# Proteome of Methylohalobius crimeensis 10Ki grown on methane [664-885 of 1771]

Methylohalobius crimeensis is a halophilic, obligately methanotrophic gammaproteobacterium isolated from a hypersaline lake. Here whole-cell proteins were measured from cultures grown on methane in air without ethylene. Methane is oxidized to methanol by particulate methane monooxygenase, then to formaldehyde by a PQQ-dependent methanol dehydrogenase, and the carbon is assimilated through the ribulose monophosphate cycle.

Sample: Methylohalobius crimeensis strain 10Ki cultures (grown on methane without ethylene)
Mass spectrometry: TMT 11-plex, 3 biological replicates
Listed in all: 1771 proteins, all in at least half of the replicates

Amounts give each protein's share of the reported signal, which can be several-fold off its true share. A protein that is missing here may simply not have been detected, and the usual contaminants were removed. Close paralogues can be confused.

hypothetical protein (WP_022948968.1); 330 ppm
inactive transglutaminase family protein (WP_022947107.1); 330 ppm
acetolactate synthase small subunit (WP_022947185.1); 330 ppm
RNA-binding protein (WP_022950036.1); 330 ppm
hypothetical protein (WP_022947527.1); 330 ppm
cytochrome ubiquinol oxidase subunit I (WP_022948831.1); 330 ppm
NAD-dependent epimerase/dehydratase family protein (WP_022947355.1); 320 ppm
DUF6635 family protein (WP_022947096.1); 320 ppm
cyclic nucleotide-binding domain-containing protein (WP_022949023.1); 320 ppm
tetratricopeptide repeat protein (WP_026596204.1); 320 ppm
thioredoxin family protein (WP_022948050.1); 320 ppm
cytochrome c oxidase subunit I (WP_022947102.1); 320 ppm
SpvB/TcaC N-terminal domain-containing protein (WP_022949762.1); 320 ppm
CusA/CzcA family heavy metal efflux RND transporter (WP_022946996.1); 320 ppm
PilC/PilY family type IV pilus protein (WP_022947034.1); 320 ppm
glycogen debranching protein (WP_022948046.1); 310 ppm
NAD-dependent epimerase (WP_022948290.1); 310 ppm
HDOD domain-containing protein (WP_022948327.1); 310 ppm
VacJ family lipoprotein (WP_022948320.1); 310 ppm
hydrogenase 4 subunit B (WP_022948581.1); 310 ppm
NAD(P)H-dependent glycerol-3-phosphate dehydrogenase (WP_022948286.1); 310 ppm
glycosyltransferase (WP_084684887.1); 310 ppm
carboxylate--amine ligase (WP_022948114.1); 310 ppm
30S ribosomal protein S6 (WP_022947776.1); 310 ppm
bestrophin family ion channel (WP_022950152.1); 310 ppm
histidine phosphatase family protein (WP_022948309.1); 310 ppm
ATP-binding protein (WP_022948575.1); 310 ppm
CsiV family protein (WP_084684996.1); 310 ppm
glucose-1-phosphate adenylyltransferase (WP_022948253.1); 310 ppm
triose-phosphate isomerase (WP_022949928.1); 310 ppm
DUF2232 domain-containing protein (WP_152485964.1); 310 ppm
glycoside hydrolase family 57 (WP_022949103.1); 300 ppm
[protein-PII] uridylyltransferase (WP_022947193.1); 300 ppm
carbonic anhydrase (WP_022948841.1); 300 ppm
diguanylate cyclase (WP_022949398.1); 300 ppm
hypothetical protein (WP_022948584.1); 300 ppm
ribulose-phosphate 3-epimerase (WP_022950022.1); 300 ppm
Lpp/OprI family alanine-zipper lipoprotein (WP_022949402.1); 300 ppm
multicopper oxidase domain-containing protein (WP_040574390.1); 300 ppm
DsbC family protein (WP_022947203.1); 300 ppm
3-deoxy-7-phosphoheptulonate synthase (WP_022950143.1); 300 ppm
phosphate signaling complex protein PhoU (WP_022948296.1); 300 ppm
phosphate ABC transporter permease PstA (WP_022949328.1); 300 ppm
vWA domain-containing protein (WP_022947529.1); 300 ppm
aldo/keto reductase (WP_022949886.1); 300 ppm
HDOD domain-containing protein (WP_022948430.1); 300 ppm
formylmethanofuran dehydrogenase subunit B (WP_022948239.1); 300 ppm
DNA recombination protein RmuC (WP_022948261.1); 300 ppm
hypothetical protein (WP_022948135.1); 290 ppm
cation-translocating P-type ATPase (WP_022948930.1); 290 ppm
DUF2092 domain-containing protein (WP_200861519.1); 290 ppm
HDOD domain-containing protein (WP_022947050.1); 290 ppm
family 1 encapsulin nanocompartment shell protein (WP_022949829.1); 290 ppm
hypothetical protein (WP_022948243.1); 290 ppm
TolC family protein (WP_026596475.1); 290 ppm
succinate--CoA ligase subunit alpha (WP_022948600.1); 290 ppm
exopolysaccharide biosynthesis protein (WP_161624040.1); 290 ppm
hypothetical protein (WP_152486019.1); 290 ppm
CBS domain-containing protein (WP_022948037.1); 290 ppm
membrane-bound lytic murein transglycosylase MltF (WP_022948115.1); 290 ppm
glycosyltransferase (WP_235044622.1); 290 ppm
SPOR domain-containing protein (WP_022949091.1); 290 ppm
50S ribosomal protein L18 (WP_022947612.1); 280 ppm
sigma-54 dependent transcriptional regulator (WP_040574347.1); 280 ppm
Dabb family protein (WP_022949459.1); 280 ppm
Fe(2+) transporter permease subunit FeoB (WP_022947417.1); 280 ppm
amidoligase family protein (WP_022949680.1); 280 ppm
hypothetical protein (WP_040574351.1); 280 ppm
MBL fold metallo-hydrolase (WP_022949072.1); 280 ppm
50S ribosomal protein L23 (WP_022947598.1); 280 ppm
hypothetical protein (WP_152486026.1); 280 ppm
elongation factor P (WP_022947629.1); 270 ppm
PAS domain S-box protein (WP_022949636.1); 270 ppm
pyrroline-5-carboxylate reductase (WP_022949163.1); 270 ppm
alpha/beta fold hydrolase (WP_022948988.1); 270 ppm
cytochrome c maturation protein CcmE (WP_022949171.1); 270 ppm
tetratricopeptide repeat protein (WP_022947211.1); 270 ppm
bifunctional 2-polyprenyl-6-hydroxyphenol methylase/3-demethylubiquinol 3-O-methyltransferase UbiG (WP_022949239.1); 270 ppm
BCAM0308 family protein (WP_022948549.1); 270 ppm
CDP-diacylglycerol--glycerol-3-phosphate 3-phosphatidyltransferase (WP_235044556.1); 270 ppm
adenylosuccinate synthase (WP_022947485.1); 270 ppm
ribonucleoside-diphosphate reductase subunit alpha (WP_026596162.1); 270 ppm
transcription termination factor NusA (WP_022948540.1); 270 ppm
response regulator (WP_022949479.1); 270 ppm
phosphoribosylamine--glycine ligase (WP_022949806.1); 260 ppm
50S ribosomal protein L9 (WP_022947779.1); 260 ppm
PqiC family protein (WP_235044664.1); 260 ppm
CTP synthase (WP_022948784.1); 260 ppm
CYTH domain-containing protein (WP_022948424.1); 260 ppm
lipoprotein insertase outer membrane protein LolB (WP_022947579.1); 260 ppm
hypothetical protein (WP_022948896.1); 260 ppm
STAS domain-containing protein (WP_022947722.1); 260 ppm
Ni/Fe hydrogenase subunit alpha (WP_022948170.1); 260 ppm
sodium:proton antiporter (WP_051149778.1); 260 ppm
AMP-binding protein (WP_022948039.1); 260 ppm
M18 family aminopeptidase (WP_022949805.1); 260 ppm
STAS domain-containing protein (WP_022949377.1); 260 ppm
Fic family protein (WP_200861604.1); 260 ppm
AMP-binding protein (WP_022948515.1); 260 ppm
bifunctional UDP-N-acetylglucosamine diphosphorylase/glucosamine-1-phosphate N-acetyltransferase (WP_200861605.1); 260 ppm
octaprenyl diphosphate synthase (WP_022949561.1); 260 ppm
replication-associated recombination protein A (WP_026596434.1); 260 ppm
HlyD family secretion protein (WP_235044538.1); 260 ppm
hypothetical protein (WP_022947010.1); 260 ppm
methylthioribulose 1-phosphate dehydratase (WP_022948022.1); 260 ppm
arylsulfatase (WP_022947370.1); 260 ppm
UDP-N-acetylglucosamine 2-epimerase (non-hydrolyzing) (WP_022948479.1); 260 ppm
type IV pilus twitching motility protein PilT (WP_022949012.1); 260 ppm
RNA ligase partner protein (WP_022948520.1); 260 ppm
50S ribosomal protein L10 (WP_022947588.1); 260 ppm
50S ribosomal protein L11 (WP_022947586.1); 260 ppm
surface carbohydrate biosynthesis protein (WP_022948360.1); 250 ppm
transcription elongation factor (WP_022949933.1); 250 ppm
3-isopropylmalate dehydrogenase (WP_022947864.1); 250 ppm
XrtA system polysaccharide deacetylase (WP_022948480.1); 250 ppm
imidazole glycerol phosphate synthase subunit HisH (WP_022948098.1); 250 ppm
rhomboid family intramembrane serine protease (WP_022948349.1); 250 ppm
imidazoleglycerol-phosphate dehydratase HisB (WP_022948097.1); 250 ppm
NADH-quinone oxidoreductase subunit B family protein (WP_022948576.1); 250 ppm
ABC transporter ATP-binding protein (WP_026596428.1); 250 ppm
ATP-dependent protease subunit HslV (WP_022949341.1); 250 ppm
carboxylating nicotinate-nucleotide diphosphorylase (WP_022949061.1); 250 ppm
cation-transporting P-type ATPase (WP_235044579.1); 250 ppm
ATP-binding cassette domain-containing protein (WP_026596252.1); 250 ppm
TIGR04211 family SH3 domain-containing protein (WP_022949044.1); 250 ppm
50S ribosomal protein L25/general stress protein Ctc (WP_022947581.1); 250 ppm
sigma 54-interacting transcriptional regulator (WP_022947633.1); 250 ppm
30S ribosomal protein S16 (WP_022948894.1); 250 ppm
Gldg family protein (WP_022948957.1); 250 ppm
DUF1207 domain-containing protein (WP_235044550.1); 240 ppm
transporter associated domain-containing protein (WP_022947491.1); 240 ppm
MBL fold metallo-hydrolase (WP_022948828.1); 240 ppm
response regulator transcription factor (WP_026596724.1); 240 ppm
L,D-transpeptidase (WP_022948645.1); 240 ppm
NADP-dependent malic enzyme (WP_022947070.1); 240 ppm
molecular chaperone DnaJ (WP_022949937.1); 240 ppm
FtsX-like permease family protein (WP_022949393.1); 240 ppm
amino-acid N-acetyltransferase (WP_022949047.1); 240 ppm
class I SAM-dependent DNA methyltransferase (WP_022947334.1); 240 ppm
LPS assembly protein LptD (WP_084684815.1); 240 ppm
DNA mismatch repair protein MutS (WP_022947206.1); 240 ppm
HU family DNA-binding protein (WP_022948003.1); 240 ppm
EAL domain-containing protein (WP_161624022.1); 240 ppm
MoxR family ATPase (WP_022948863.1); 240 ppm
hypothetical protein (WP_022948195.1); 240 ppm
Glu/Leu/Phe/Val dehydrogenase (WP_051149785.1); 240 ppm
CDP-alcohol phosphatidyltransferase family protein (WP_022947156.1); 240 ppm
septum site-determining protein MinC (WP_022949318.1); 230 ppm
NADH:ubiquinone reductase (Na(+)-transporting) subunit F (WP_022947155.1); 230 ppm
DUF2202 domain-containing protein (WP_026596492.1); 230 ppm
bifunctional 3,4-dihydroxy-2-butanone-4-phosphate synthase/GTP cyclohydrolase II (WP_022948535.1); 230 ppm
alpha-isopropylmalate synthase regulatory domain-containing protein (WP_321162844.1); 230 ppm
YeaH/YhbH family protein (WP_022949379.1); 230 ppm
50S ribosomal protein L30 (WP_022947614.1); 230 ppm
succinyldiaminopimelate transaminase (WP_022949262.1); 230 ppm
farnesyl diphosphate synthase (WP_026596601.1); 230 ppm
DNA repair protein RecN (WP_022949942.1); 230 ppm
flagellar basal body-associated FliL family protein (WP_051149882.1); 230 ppm
hypothetical protein (WP_022950125.1); 230 ppm
type I restriction endonuclease subunit R (WP_022949973.1); 230 ppm
sulfatase-like hydrolase/transferase (WP_026596401.1); 230 ppm
type I-C CRISPR-associated protein Cas5c (WP_022947925.1); 230 ppm
ATP-binding protein (WP_235044584.1); 230 ppm
RNA polymerase sigma factor RpoE (WP_084684834.1); 230 ppm
dynamin family protein (WP_321162850.1); 230 ppm
ubiquinone biosynthesis regulatory protein kinase UbiB (WP_022949336.1); 230 ppm
FxsA family protein (WP_022947799.1); 230 ppm
CoA ester lyase (WP_022948602.1); 230 ppm
hypothetical protein (WP_022947444.1); 230 ppm
serine O-acetyltransferase (WP_026596479.1); 220 ppm
kelch repeat-containing protein (WP_022947811.1); 220 ppm
polyphosphate--AMP phosphotransferase (WP_022947411.1); 220 ppm
M20/M25/M40 family metallo-hydrolase (WP_022949108.1); 220 ppm
RtcB family protein (WP_022949568.1); 220 ppm
hypothetical protein (WP_022948969.1); 220 ppm
LysR family transcriptional regulator (WP_022947191.1); 220 ppm
amidase (WP_022948201.1); 220 ppm
hypothetical protein (WP_022949222.1); 220 ppm
methionine--tRNA ligase (WP_022948047.1); 220 ppm
formate dehydrogenase subunit beta (WP_022947905.1); 220 ppm
hypothetical protein (WP_022948192.1); 220 ppm
exosortase A (WP_022948482.1); 220 ppm
glycogen synthase (WP_022947976.1); 220 ppm
peroxiredoxin (WP_022947342.1); 220 ppm
hydrogenase formation protein HypD (WP_022948160.1); 220 ppm
class I SAM-dependent methyltransferase (WP_022948358.1); 220 ppm
DNA translocase FtsK (WP_022948632.1); 220 ppm
ATP/GTP-binding protein (WP_022949202.1); 220 ppm
ATP-binding protein (WP_022949376.1); 220 ppm
RNA polymerase-binding protein DksA (WP_026596395.1); 220 ppm
PQQ-dependent sugar dehydrogenase (WP_022950063.1); 210 ppm
hypothetical protein (WP_022948334.1); 210 ppm
DNA repair protein RadA (WP_022949383.1); 210 ppm
1-deoxy-D-xylulose-5-phosphate reductoisomerase (WP_040574491.1); 210 ppm
peptide-methionine (R)-S-oxide reductase MsrB (WP_235044597.1); 210 ppm
polysialyltransferase family glycosyltransferase (WP_152485944.1); 210 ppm
lipid asymmetry maintenance ABC transporter permease subunit MlaE (WP_022947724.1); 210 ppm
ATP-binding protein (WP_022948092.1); 210 ppm
hypothetical protein (WP_022947043.1); 210 ppm
N-acetylneuraminate synthase family protein (WP_022947238.1); 210 ppm
bifunctional phosphopantothenoylcysteine decarboxylase/phosphopantothenate--cysteine ligase CoaBC (WP_022948267.1); 210 ppm
type II secretion system F family protein (WP_022948948.1); 210 ppm
bifunctional ADP-dependent NAD(P)H-hydrate dehydratase/NAD(P)H-hydrate epimerase (WP_022948316.1); 210 ppm
adenylyl-sulfate kinase (WP_022950094.1); 210 ppm
carbohydrate kinase family protein (WP_022948221.1); 210 ppm
sodium-dependent transporter (WP_022948759.1); 210 ppm
4-hydroxy-3-polyprenylbenzoate decarboxylase (WP_026596591.1); 210 ppm
low molecular weight protein-tyrosine-phosphatase (WP_022949460.1); 210 ppm
hypothetical protein (WP_022947429.1); 210 ppm
phosphate acyltransferase PlsX (WP_022948772.1); 210 ppm
c-type cytochrome biogenesis protein CcmI (WP_022949175.1); 210 ppm
hypothetical protein (WP_022950100.1); 210 ppm
outer membrane protein assembly factor BamB (WP_022948608.1); 210 ppm
ferrochelatase (WP_022948447.1); 210 ppm
MMPL family transporter (WP_022947829.1); 210 ppm
TIGR03087 family PEP-CTERM/XrtA system glycosyltransferase (WP_026596400.1); 210 ppm
YbaK/EbsC family protein (WP_022949963.1); 210 ppm
archaetidylserine decarboxylase (WP_022947291.1); 210 ppm
4-alpha-glucanotransferase (WP_022947979.1); 200 ppm
N-acetylneuraminate synthase family protein (WP_022948362.1); 200 ppm
NAD(P)-dependent methylenetetrahydromethanopterin dehydrogenase (WP_022947494.1); 200 ppm
redox-regulated ATPase YchF (WP_022948622.1); 200 ppm